**C04H5.1, Multifunctional methyltransferase subunit TRM112-like protein in Caenorhabditis elegans**

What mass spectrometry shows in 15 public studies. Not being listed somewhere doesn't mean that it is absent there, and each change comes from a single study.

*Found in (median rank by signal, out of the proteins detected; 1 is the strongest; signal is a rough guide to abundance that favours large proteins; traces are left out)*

• gonad  no. 1300 of 2500 (1 study)
• whole body  no. 2100 of 5200 (6 studies, 1400 to 3200)
• L4 larva  no. 2400 of 6000 (1 study)
• whole organism  no. 2300 of 4500 (4 studies, 2200 to 2400)
• larva  no. 2000 of 3300 (1 study)
• young adult  no. 2400 of 4900 (1 study)
• whole animal  no. 2500 of 5200 (2 studies, 2000 to 3000)
• dauer larva  no. 2000 of 3100 (1 study)

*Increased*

• ncl-1 RNAi vs control RNAi at adult day 6, in whole adult Caenorhabditis elegans worms fed E. coli HT115: 1.5× (n=5)

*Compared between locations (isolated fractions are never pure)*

• gonad vs intestine, tissue pooled from five worms, in Caenorhabditis elegans: 2.3× higher (n=4)